Fam76b (Protein FAM76B) in Mus musculus [Q80XP8]

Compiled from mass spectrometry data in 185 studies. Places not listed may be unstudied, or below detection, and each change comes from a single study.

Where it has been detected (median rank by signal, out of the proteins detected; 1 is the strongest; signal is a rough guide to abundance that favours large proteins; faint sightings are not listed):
- lymph node T cells | #1500 of 7000 (1 study)
- astrocytes | #1700 of 6200 (1 study)
- γδT17 cells | #1700 of 6100 (1 study)
- T cells | #1900 of 6100 (3 studies, 1400 to 3000)
- microglia | #2000 of 6300 (7 studies, 530 to 3400)
- spinal cord macrophages | #2400 of 8400 (1 study)
- Th2 cells | #2400 of 7200 (2 studies, 1100 to 3700)
- brain endothelial cells | #1600 of 3100 (1 study)
- lung fibroblasts | #2500 of 7100 (1 study)
- bone marrow monocytes | #1900 of 4100 (1 study)
- naive CD8+ T cells | #2100 of 4700 (2 studies)
- lung neutrophils | #2000 of 4200 (1 study)
- CD4+ T cells | #2600 of 7100 (6 studies, 940 to 3500)
- Th17 cells | #2500 of 6000 (1 study)
- MH22a cells | #2500 of 6300 (1 study)
- hematopoietic progenitor cells | #2600 of 6600 (1 study)
- hepatoma cells | #3000 of 8600 (1 study)
- activated CD4+ T cells | #2200 of 4400 (1 study)
- blood progenitor cells | #3000 of 8300 (1 study)
- J774A.1 cells | #2600 of 5900 (1 study)
- inhibitory forebrain neurons | #2100 of 3800 (1 study)
- Hoxb8 progenitor cells | #2400 of 4800 (1 study)
- natural killer cells | #2400 of 4600 (1 study)
- colon epithelial cells | #3000 of 7300 (2 studies, 2800 to 3200)
- spleen B cells | #2700 of 5900 (2 studies, 2400 to 3100)
- spinal cord stem cell cultures | #2600 of 4900 (1 study)
- marginal zone B cells | #2600 of 4900 (1 study)
- splenic marginal zone B cells | #2600 of 4900 (1 study)
- colon epithelium (Mus musculus with Citrobacter rodentium) | #2900 of 6300 (1 study)
- peritoneal exudate cells | #2500 of 4700 (1 study)
- E0771 cells | #2900 of 6000 (1 study)
- activated splenocytes | #2700 of 5000 (1 study)
- bEnd.3 cells | #2700 of 5300 (2 studies, 1800 to 3600)
- preMegE bone marrow progenitors | #2400 of 4200 (1 study)
- RAW264.7 cells | #3000 of 6200 (1 study)
- intestinal epithelial cells | #3300 of 7300 (1 study)
- activated B cells | #3400 of 7800 (2 studies, 3200 to 3500)
- retina | #3400 of 7700 (1 study)
- B cells | #3100 of 6000 (3 studies, 1500 to 3100)
- CGR8 cells | #3000 of 6000 (1 study)
- B16-F10 cells | #3400 of 7400 (1 study)
- immortalized bone marrow-derived macrophages | #2700 of 4600 (2 studies, 1800 to 3600)
- heart left ventricle | #2800 of 5000 (1 study)
- bone marrow pro/pre-B cells | #2600 of 4200 (1 study)
- BMA3.1A7 cells | #3000 of 5500 (1 study)
- small intestine epithelium | #2800 of 4900 (1 study)
- peritoneal mast cells | #2800 of 4700 (1 study)
- neocortex | #2900 of 5100 (1 study)
- spermatocytes | #3400 of 7000 (1 study)
- CD8+ T cells | #3400 of 6700 (11 studies, middle half 2800 to 3700)
- preCFU-E bone marrow progenitors | #2800 of 4400 (1 study)
- embryonic fibroblasts | #3500 of 6900 (10 studies, middle half 2700 to 4000)
- spermatogonia | #3200 of 5900 (2 studies, 2100 to 4400)
- cortical GFP-negative cells | #2900 of 4700 (1 study)
- cortical neurons | #3600 of 7000 (2 studies, 2300 to 4800)
- liver | #3700 of 7600 (2 studies, 3600 to 3800)
- mIMCD-3 cells | #3000 of 4700 (1 study)
- brain | #3700 of 7400 (2 studies, 2100 to 5400)
- intestinal crypts | #2800 of 4100 (1 study)
- colon | #4300 of 9400 (2 studies, 2400 to 6100)
- T-cell blasts | #2800 of 4100 (1 study)
- embryonic stem cells | #3200 of 5200 (15 studies, middle half 2700 to 3300)
- embryonic cerebral cortex | #3500 of 6200 (2 studies, 3100 to 3800)
- podocytes | #3800 of 7400 (1 study)
- B16 cells | #3300 of 5600 (1 study)
- MEF cells | #3200 of 5100 (1 study)
- bone marrow-derived macrophages | #3600 of 6200 (7 studies, 2400 to 5200)
- embryo head | #3900 of 7400 (1 study)
- cultured microglia | #3800 of 7000 (1 study)
- spleen | #4000 of 7500 (5 studies, 1800 to 4100)
- pancreatic cancer organoids | #3300 of 5100 (1 study)
- leukemia stem cells | #3600 of 6100 (2 studies, 2300 to 4900)
- brown adipose tissue | #4100 of 7900 (1 study)
- MutuDC cells | #3700 of 6400 (1 study)
- glomerulus | #3700 of 6300 (3 studies, 3300 to 5600)
- lung adenocarcinoma cells | #3500 of 5500 (1 study)
- posterior presomitic mesoderm | #4100 of 7800 (1 study)
- cytotoxic T cells | #3800 of 6700 (4 studies, 3300 to 4000)
- Hoxb8-derived macrophages | #3400 of 5100 (2 studies, 3000 to 3800)
- paw skin | #3900 of 6900 (2 studies, 3700 to 4100)
- glomeruli | #4600 of 9700 (1 study)
- bone marrow inflammatory monocytes | #3900 of 6700 (1 study)
- somites | #4200 of 7800 (1 study)
- testis | #4500 of 8900 (2 studies, 4000 to 4900)
- fibroblasts | #4200 of 7900 (1 study)
- anterior presomitic mesoderm | #4300 of 7800 (1 study)
- liver sinusoidal endothelial cells | #3900 of 6500 (1 study)
- neuroblastoma tumor | #4400 of 8200 (2 studies, 2900 to 5900)
- subcutaneous adipose tissue | #4500 of 8700 (1 study)
- peritoneal macrophages | #4000 of 6800 (1 study)
- gastruloids | #3600 of 5500 (1 study)
- visceral adipose tissue | #4600 of 8700 (1 study)
- pancreatic cancer cells | #4200 of 7100 (1 study)
- mast cells | #4000 of 6600 (1 study)
- N9 microglia | #4000 of 6300 (1 study)
- AML cells | #3700 of 5600 (1 study)
- thymus | #4500 of 7900 (2 studies, 3700 to 5200)
- BV-2 cells | #4200 of 7100 (2 studies, 3000 to 5500)
- IMG microglial cells | #4500 of 7700 (2 studies, 3800 to 5200)
- primary myoblasts | #3900 of 6000 (1 study)
- blood myeloid cells | #4000 of 6000 (1 study)
- ovary | #4600 of 7900 (1 study)
- NSC-34 cells | #4100 of 6300 (1 study)
- Ba/F3 cells | #3900 of 5700 (1 study)
- forebrain | #4600 of 7600 (1 study)
- pluripotent stem cells | #4500 of 7000 (1 study)
- NIH-3T3 cells | #4400 of 6800 (1 study)
- lung | #4700 of 7500 (4 studies, 3300 to 6700)
- striatum | #5100 of 8800 (1 study)
- femur | #4300 of 6200 (1 study)
- kidney | #5100 of 8200 (3 studies, 4000 to 7300)
- primary neurons | #5400 of 9200 (1 study)
- small intestine | #4700 of 6900 (1 study)
- pancreas | #5500 of 7900 (1 study)
- kidney glomerulus | #5800 of 8800 (1 study)

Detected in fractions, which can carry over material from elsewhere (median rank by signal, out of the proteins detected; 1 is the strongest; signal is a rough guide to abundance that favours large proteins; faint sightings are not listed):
- embryonic stem cells, chromatin | #910 of 7900 (1 study)
- pluripotent stem cells, chromatin | #1400 of 5600 (1 study)
- brain microvessels, microvascular fragments | #2400 of 9100 (1 study)

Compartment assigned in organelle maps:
- nucleus, non-chromatin | E14TG2a cells

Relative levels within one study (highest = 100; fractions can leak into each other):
- microglia 100, cultured microglia 19, BV-2 cells 5

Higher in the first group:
- splenic follicular B cells from mice, sorted and activated in culture with anti-IgM and IL-4 for 24 h | Myc knockout vs control | 1.5× (n=3)
- CD8 T cells from spleen of mice | Ant2 knockout vs wild type | quantified only in Ant2 knockout (n=5)
- liver of male C57BL/6 mice | CCl4 vs olive oil control | 1.5× (n=3)
- sorted male germ cells from mouse testis | round spermatids vs late diplotene spermatocytes | 2.6× (n=3)

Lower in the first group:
- primary B cells from mouse lymph nodes | activated vs naive | 2× (n=3)
- CD19+ B cells sorted from lymph nodes of adult C57BL/6 mice | LPS and IL-4 (24 h) vs naive | 1.7× (n=3)
- B cells purified from lymph nodes of adult C57BL/6 mice | anti-IgM + anti-CD40 (40 h) vs naive | 1.6× (n=3)
- B cells purified from lymph nodes of adult C57BL/6 mice | anti-IgM + anti-CD40 + IL-4 (40 h) vs naive | 1.5× (n=3)
- cytoplasmic fraction of bone marrow cells from INR leukemic mice co-cultured with bone marrow endothelial cells | Compound 27 Elovl1 inhibitor (5 days) vs vehicle | 1.8× (n=3)
- sorted CD45-intermediate B220-intermediate IgM-negative pro- and pre-B cell precursors from bone marrow of mice | leukemia with heterozygous mutant IL7R vs control pro/pre-B cells | 1.6× (n=3)
- brain of C57BL/6J mice | 4 weeks vs 1 week of age | 2.5× (n=9)
- primary CD4+ T cells from mice transduced with an empty vector | CD3/CD28 activation for 48 h vs non-stimulated, empty vector | 1.7× (n=4)
- mouse E14Tg2a embryonic stem cells | epiblast-like stem cells (72 h) vs 2iL ground state | 1.8× (n=3)
- mouse E14Tg2a embryonic stem cells | 2iL to serum/LIF for 1 day vs 2iL | 1.6× (n=3)
- mouse embryonic stem cell-derived gastruloids | 96 h vs 0 h | 1.6× (n=3)
- mini-gut organoids grown from mouse Lgr5+ intestinal stem cells in Matrigel | differentiated enterocyte-like state (Wnt inhibition with IWP-2) vs crypt-like state (Wnt stimulation with CHIR99021) | 1.5× (n=3)
- kidney of C57BL/6J mice | 4 weeks vs 1 week of age | 2.3× (n=10)
- liver of male C57BL/6 mice | NPLC0393 vs no NPLC0393, both with CCl4 | 1.3× (n=3)
- liver of C57BL/6J mice | 4 weeks vs 1 week of age | 2.4× (n=10)
- small intestinal crypts of young mice | dietary restriction vs ad libitum feeding | 3× (n=4)

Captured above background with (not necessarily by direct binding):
- anti-mAID pull-downs from nuclear extracts of mouse embryonic stem cells with endogenous BRD2-mAID-V5 | BRD2 (anti-mAID) pull-down vs IgG control | 4× (n=3)

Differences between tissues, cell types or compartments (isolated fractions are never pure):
- mouse neural stem cells | nucleus vs whole cell input | 1.6× higher (n=4)

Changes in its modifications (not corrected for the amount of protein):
- S148 phosphorylation (Q80XP8): mouse Ba/F3 pro-B cells expressing JAK2 | EPO vs untreated, wild-type JAK2 | 1.9× higher (n=4)
- S148 phosphorylation (Q80XP8): mouse Ba/F3 pro-B cells expressing JAK2 | ruxolitinib and EPO vs EPO alone, wild-type JAK2 | 4.9× lower (n=4)
- S148 phosphorylation (Q80XP8): mouse Ba/F3 pro-B cells expressing JAK2 V617F | Ybx1 shRNA knockdown vs non-targeting shRNA | 1.6× higher (n=4)
- S191 phosphorylation (Q80XP8): quiescent primary lung fibroblasts from mice, grown to confluence in culture | 32 °C vs 37 °C, both in 350 mOsm/l medium | 1.4× higher (n=2)
- S227 phosphorylation (Q80XP8): ULK1/ULK2 double knockout mouse embryonic fibroblasts | HBSS starvation (1 h) vs fed DMEM, in ULK1-re-expressing cells | 2.6× lower (n=5)
- T215 phosphorylation (Q80XP8): mouse embryonic stem cells (E14TG2a) differentiated towards epiblast-like cells | 30 min of epiblast-like cell induction vs untreated | 2.4× lower (n=4)
- T215 phosphorylation (UID63649): mouse IB10 embryonic stem cells | 0.1 Gy X-rays vs unirradiated, 0.5 h after irradiation | 1.7× lower (n=6)
- Y7 phosphotyrosine (Q80XP8): mouse NMuMG mammary epithelial cells stably expressing the indicated construct | Fgfr2 lacking exon 18 vs full-length Fgfr2 | quantified only in Fgfr2-FL (n=3)